**OAS2 (2'-5'-oligoadenylate synthetase 2) in Sus scrofa**

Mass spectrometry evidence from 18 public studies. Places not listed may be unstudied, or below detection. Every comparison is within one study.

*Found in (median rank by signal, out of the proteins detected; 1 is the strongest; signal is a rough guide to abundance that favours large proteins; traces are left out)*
* stomach fundus [rank 140 of 2400 (1 study)]
* distal colon [rank 360 of 3200 (1 study)]
* duodenum [rank 410 of 3500 (1 study)]
* proximal colon [rank 550 of 3500 (1 study)]
* jejunum [rank 550 of 3500 (1 study)]
* jejunum [rank 360 of 1300 (1 study)]
* jejunum (Sus scrofa domesticus with Porcine epidemic diarrhea virus) [rank 370 of 1300 (1 study)]
* lung [rank 840 of 6100 (1 study)]
* stomach pylorus [rank 670 of 3000 (1 study)]
* pituitary gland [rank 1700 of 6400 (1 study)]
* lung [rank 1500 of 4600 (1 study)]
* cecum [rank 1400 of 3500 (1 study)]
* glomerulus [rank 840 of 1400 (1 study)]
* lung lower lobe [rank 1500 of 3200 (1 study)]
* lung upper lobe [rank 1400 of 2900 (1 study)]
* endometrium [rank 2000 of 5100 (1 study)]
* ileum [rank 1800 of 3300 (1 study)]
* heart left ventricle [rank 1800 of 3500 (1 study)]
* liver [rank 2000 of 3700 (2 studies, 1200 to 2900)]
* right atrium [rank 2900 of 5200 (1 study)]
* left atrium [rank 3200 of 5200 (1 study)]
* pancreas [rank 3600 of 6500 (2 studies, 3200 to 4000)]
* right ventricle [rank 3200 of 5000 (1 study)]
* left ventricle [rank 3200 of 5000 (1 study)]
* anterior pituitary cells [rank 3800 of 6400 (1 study)]

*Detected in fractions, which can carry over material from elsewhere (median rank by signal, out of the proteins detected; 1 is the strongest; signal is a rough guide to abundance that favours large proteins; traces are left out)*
* liver, microsomes [rank 370 of 1600 (1 study)]
* liver, microsomes [rank 510 of 1800 (1 study)]

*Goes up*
* born to hyperglycemic mothers vs born to normoglycemic mothers — liver of 3-day-old wild-type piglets — 3× (n=9)
* 6 months vs 0 months old, large-body Lijiang pigs — longissimus dorsi muscle of large-body Lijiang pigs — 2.9× (n=3)
* 6 months vs 0 months old, small-body Lijiang pigs — longissimus dorsi muscle of small-body Lijiang pigs — 3× (n=3)